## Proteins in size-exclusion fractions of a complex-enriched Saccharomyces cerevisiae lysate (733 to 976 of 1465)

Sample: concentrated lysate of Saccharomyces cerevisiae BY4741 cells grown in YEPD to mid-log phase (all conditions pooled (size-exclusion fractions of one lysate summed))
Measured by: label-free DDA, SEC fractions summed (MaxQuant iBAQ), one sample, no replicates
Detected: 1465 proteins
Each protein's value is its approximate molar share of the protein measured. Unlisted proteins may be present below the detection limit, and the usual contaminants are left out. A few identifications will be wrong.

Gene	Protein name	Abundance (ppm)
IPI3	Pre-rRNA-processing protein IPI3	36
SOF1	Protein SOF1	36
PEX30	Peroxisomal membrane protein PEX30	36
GOR1	Glyoxylate reductase 1	36
YKT6	Synaptobrevin homolog YKT6	36
MEU1	S-methyl-5'-thioadenosine phosphorylase	36
RRB1	Ribosome assembly protein RRB1	35
UTP11	U3 small nucleolar RNA-associated protein 11	35
PRS1	Ribose-phosphate pyrophosphokinase 1	35
DBP5	ATP-dependent RNA helicase DBP5	35
MSH2	DNA mismatch repair protein MSH2	35
BRE5	UBP3-associated protein BRE5	35
CBF1	Centromere-binding protein 1	35
ENT3	Epsin-3	35
SCS2	Vesicle-associated membrane protein-associated protein SCS2	35
APE3	Aminopeptidase Y	35
MCM6	DNA replication licensing factor MCM6	35
CYM1	Presequence protease, mitochondrial	35
FSF1	Sideroflexin FSF1	35
FHL1	Pre-rRNA-processing protein FHL1	35
UTP18	U3 small nucleolar RNA-associated protein 18	34
SEC63	Protein translocation protein SEC63	34
AIM9	Altered inheritance of mitochondria protein 9, mitochondrial	34
GPP2	Glycerol-1-phosphate phosphohydrolase 2	34
FMP52	Protein FMP52, mitochondrial	34
GOS1	Golgi SNAP receptor complex member 1	34
SPB1	27S pre-rRNA (guanosine(2922)-2'-O)-methyltransferase	34
YML079W	Uncharacterized protein YML079W	34
GLC8	Protein GLC8	34
ELP2	Elongator complex protein 2	34
FUM1	Fumarate hydratase, mitochondrial	34
NAB3	Nuclear polyadenylated RNA-binding protein 3	34
ISW1	ISWI chromatin-remodeling complex ATPase ISW1	33
SKI2	Antiviral helicase SKI2	33
GCN20	Protein GCN20	33
TFG1	Transcription initiation factor IIF subunit alpha	33
SPE3	Spermidine synthase SPE3	33
DDR48	Stress protein DDR48	33
NFS1	Cysteine desulfurase, mitochondrial	33
TRX1	Thioredoxin-1	32
STE24	CAAX prenyl protease 1	32
RRP43	Exosome complex component RRP43	32
TRM7	tRNA (cytidine(32)/guanosine(34)-2'-O)-methyltransferase	32
ZPR1	Zinc finger chaperone ZPR1	32
RER1	Protein RER1	32
FMP41	Oxaloacetate tautomerase FMP41, mitochondrial	32
KRE33	RNA cytidine acetyltransferase	32
PFD1	Prefoldin subunit 1	32
SCD6	Protein SCD6	32
NRD1	Protein NRD1	32
RPT5	26S proteasome regulatory subunit 6A	32
YKR018C	IML2-like protein YKR018C	32
GET1	Golgi to ER traffic protein 1	31
TIM44	Mitochondrial import inner membrane translocase subunit TIM44	31
DBP10	ATP-dependent RNA helicase DBP10	31
OAC1	Mitochondrial oxaloacetate transport protein	31
SBH1	Protein transport protein SBH1	31
POB3	FACT complex subunit POB3	31
ILV3	Dihydroxy-acid dehydratase, mitochondrial	31
TMA64	Translation machinery-associated protein 64	31
RPC11	DNA-directed RNA polymerase III subunit RPC10	31
SDS3	Transcriptional regulatory protein SDS3	31
ENP2	Ribosome biogenesis protein ENP2	31
TUM1	Thiosulfate sulfurtransferase TUM1	31
PHO92	Methylated RNA-binding protein 1	30
MGM101	Mitochondrial genome maintenance protein MGM101	30
CYC8	General transcriptional corepressor CYC8	30
UTP13	U3 small nucleolar RNA-associated protein 13	30
YKE2	Prefoldin subunit 6	30
OSH2	Oxysterol-binding protein homolog 2	30
PMT2	Dolichyl-phosphate-mannose--protein mannosyltransferase 2	30
PHO8	Repressible alkaline phosphatase	30
SYO1	Synchronized import protein 1	30
SNF7	Vacuolar-sorting protein SNF7	30
ADE57	Bifunctional purine biosynthetic protein ADE5,7	30
DNM1	Dynamin-related protein DNM1	30
VPS5	Vacuolar protein sorting-associated protein 5	29
NOP19	Nucleolar protein 19	29
NUP116	Nucleoporin NUP116/NSP116	29
TRM8	tRNA (guanine-N(7)-)-methyltransferase	29
ATP7	ATP synthase subunit d, mitochondrial	29
RFC2	Replication factor C subunit 2	29
YMR099C	Glucose-6-phosphate 1-epimerase	29
ILV2	Acetolactate synthase catalytic subunit, mitochondrial	29
AFG2	ATPase family gene 2 protein	29
FCF2	rRNA-processing protein FCF2	29
PYC1	Pyruvate carboxylase 1	29
PRE9	Proteasome subunit alpha type-3	29
PRO2	Gamma-glutamyl phosphate reductase	29
YMR027W	Damage-control phosphatase YMR027W	29
ENT1	Epsin-1	29
HEM15	Ferrochelatase, mitochondrial	28
BNA3	Probable kynurenine--oxoglutarate transaminase BNA3	28
PRS5	Ribose-phosphate pyrophosphokinase 5	28
EAF1	Chromatin modification-related protein EAF1	28
GLO1	Glyoxalase I	28
COX6	Cytochrome c oxidase subunit 6, mitochondrial	28
YMR226C	NADP-dependent 3-hydroxy acid dehydrogenase	28
PUP2	Proteasome subunit alpha type-5	28
SLA2	Protein SLA2	28
MRH1/YRO2	Protein MRH1	28
TSR1	Ribosome biogenesis protein TSR1	28
YGL039W	Putative uncharacterized oxidoreductase YGL039W	28
RNR1	Ribonucleoside-diphosphate reductase large chain 1	28
EMP70	Transmembrane 9 superfamily member 1	28
PRO3	Pyrroline-5-carboxylate reductase	28
RIM1	Single-stranded DNA-binding protein RIM1, mitochondrial	28
SKI8	Antiviral protein SKI8	28
MRP1	Small ribosomal subunit protein mS43	27
RET2	Coatomer subunit delta	27
IES4	Ino eighty subunit 4	27
QNS1	Glutamine-dependent NAD(+) synthetase	27
DBP6	ATP-dependent RNA helicase DBP6	27
TAF6	SAGA complex/transcription factor TFIID complex subunit TAF6	27
YLR118C	Acyl-protein thioesterase 1	27
GDH2	NAD-specific glutamate dehydrogenase	26
YMR178W	Uncharacterized protein YMR178W	26
YJU3	Monoglyceride lipase	26
LSM4	LSM complex subunit LSM4	26
GPX2	Glutathione peroxidase-like peroxiredoxin 2	26
PUS1	tRNA pseudouridine synthase 1	26
SEC65	Signal recognition particle subunit SEC65	26
UTP21	U3 small nucleolar RNA-associated protein 21	26
MYO5	Myosin-5	26
TOM40	Mitochondrial import receptor subunit TOM40	26
RAI1	Decapping nuclease RAI1	26
RPC17	DNA-directed RNA polymerase III subunit RPC9	26
PMT4	Dolichyl-phosphate-mannose--protein mannosyltransferase 4	25
ECM29	Proteasome component ECM29	25
MLP1	Protein MLP1	25
IDH2	Isocitrate dehydrogenase [NAD] subunit 2, mitochondrial	25
GBP2	Serine/arginine (SR)-type shuttling mRNA binding protein GBP2	25
ALT1	Alanine aminotransferase, mitochondrial	25
LEU4/LEU9	2-isopropylmalate synthase	25
ERG27	3-keto-steroid reductase ERG27	24
YNR021W	UPF0674 endoplasmic reticulum membrane protein YNR021W	24
FRE1	Ferric/cupric reductase transmembrane component 1	24
PHB1	Prohibitin-1	24
APM3	AP-3 complex subunit mu	24
JAC1	J-type co-chaperone JAC1, mitochondrial	24
MIA40	Mitochondrial intermembrane space import and assembly protein 40	24
YPR127W	Putative pyridoxal reductase	24
PCS60	Oxalate--CoA ligase	24
SLA1	Actin cytoskeleton-regulatory complex protein SLA1	24
UTP5	U3 small nucleolar RNA-associated protein 5	24
ASF1	Histone chaperone ASF1	24
PHO85	Cyclin-dependent protein kinase PHO85	23
NUP2	Nucleoporin NUP2	23
EMP47	Protein EMP47	23
GCD1	Translation initiation factor eIF2B subunit gamma	23
NGR1	Negative growth regulatory protein NGR1	23
POL5	rDNA transcriptional regulator POL5	23
DRE2	Fe-S cluster assembly protein DRE2	23
VBA4	Vacuolar basic amino acid transporter 4	23
BOL1	BolA-like protein 1	23
MIT1	Transcriptional regulator MIT1	23
CDC28	Cyclin-dependent kinase 1	23
PTA1	Pre-tRNA-processing protein PTA1	22
LYS1	Saccharopine dehydrogenase [NAD(+), L-lysine-forming]	22
GLR1	Glutathione reductase	22
HRR25	Casein kinase I homolog HRR25	22
LAT1	Dihydrolipoyllysine-residue acetyltransferase component of pyruvate dehydrogenase complex, mitochondrial	22
FPR2	Peptidyl-prolyl cis-trans isomerase FPR2	22
MIC10	MICOS complex subunit MIC10	22
OXR1	Oxidation resistance protein 1	22
POP5	Ribonuclease P/MRP protein subunit POP5	22
YDR248C	Probable gluconokinase	22
MRD1	Multiple RNA-binding domain-containing protein 1	22
TSL1	Trehalose synthase complex regulatory subunit TSL1	22
NDE1	External NADH-ubiquinone oxidoreductase 1, mitochondrial	22
RGR1	Mediator of RNA polymerase II transcription subunit 14	22
TAO3	Cell morphogenesis protein PAG1	22
MET3	Sulfate adenylyltransferase	22
MEC3	DNA damage checkpoint control protein MEC3	22
COT1	Vacuolar zinc transporter COT1	22
MET7	Folylpolyglutamate synthase	22
DST1	Transcription elongation factor S-II	22
ERG20	Farnesyl pyrophosphate synthase	22
NOC3	Nucleolar complex-associated protein 3	22
CDC37	Hsp90 co-chaperone Cdc37	21
YAE1	Protein YAE1	21
BMS1	Ribosome biogenesis protein BMS1	21
PWP1	Periodic tryptophan protein 1	21
TUP1	General transcriptional corepressor TUP1	21
EHD3	Small ribosomal subunit protein mS47	21
PWP2	Periodic tryptophan protein 2	21
NUP133	Nucleoporin NUP133	21
HGH1	Protein HGH1	21
AAH1	Adenine deaminase	21
CGI121	EKC/KEOPS complex subunit CGI121	21
ADO1	Adenosine kinase	21
RPD3	Histone deacetylase RPD3	21
CUB1	Cu(2+) suppressing and bleomycin sensitive protein 1	21
CTR9	RNA polymerase-associated protein CTR9	21
SDO1	Ribosome maturation protein SDO1	21
STE18	Guanine nucleotide-binding protein subunit gamma	21
LSG1	Large subunit GTPase 1	21
YLR257W	Uncharacterized protein YLR257W	20
ARO2	Chorismate synthase ARO2	20
ERV25	Endoplasmic reticulum vesicle protein 25	20
VAM3	Syntaxin VAM3	20
PPT1	Serine/threonine-protein phosphatase T	20
KEL3	Kelch repeat-containing protein 3	20
STO1	Nuclear cap-binding protein complex subunit 1	20
YPT1	GTP-binding protein YPT1	20
BUD21	U3 small nucleolar RNA-associated protein 16	20
RTG2	Retrograde regulation protein 2	20
GRE3	NADPH-dependent aldose reductase GRE3	20
RAT1	5'-3' exoribonuclease 2	20
DIP5	Dicarboxylic amino acid permease	20
MPD2	Protein disulfide isomerase MPD2	20
ADP1	Probable ATP-dependent permease	20
SOL3	6-phosphogluconolactonase 3	19
ERG24	Delta(14)-sterol reductase ERG24	19
IST1	Vacuolar protein sorting-associated protein IST1	19
GGA1	ADP-ribosylation factor-binding protein GGA1	19
CPD1	2',3'-cyclic-nucleotide 3'-phosphodiesterase	19
MDN1	Midasin	19
KGD1	2-oxoglutarate dehydrogenase, mitochondrial	19
RSC9	Chromatin structure-remodeling complex subunit RSC9	19
LTO1	Protein LTO1	19
GET4	Golgi to ER traffic protein 4	19
PAN1	Actin cytoskeleton-regulatory complex protein PAN1	19
NOP8	60S ribosome subunit biogenesis protein NOP8	19
CDC11	Cell division control protein 11	19
MDH3	Malate dehydrogenase, peroxisomal	19
MAK5	ATP-dependent RNA helicase MAK5	19
GSH1	Glutamate--cysteine ligase	19
SSF1	Ribosome biogenesis protein SSF1	19
POM33	Pore membrane protein of 33 kDa	19
PTR2	Peptide transporter PTR2	19
FUN30	ATP-dependent helicase FUN30	18
RAS2	Ras-like protein 2	18
DOS2	Protein DOS2	18
ERG4	Delta(24(24(1)))-sterol reductase ERG4	18
TFG2	Transcription initiation factor IIF subunit beta	18
VPS4	Vacuolar protein sorting-associated protein 4	18
RSA4	Ribosome assembly protein 4	18
SRP54	Signal recognition particle subunit SRP54	18
SRP1	Importin subunit alpha	18
MAE1	NAD-dependent malic enzyme, mitochondrial	18
KEL1	Kelch repeat-containing protein 1	18
NUP85	Nucleoporin NUP85	18
NAS6	Probable 26S proteasome regulatory subunit p28	18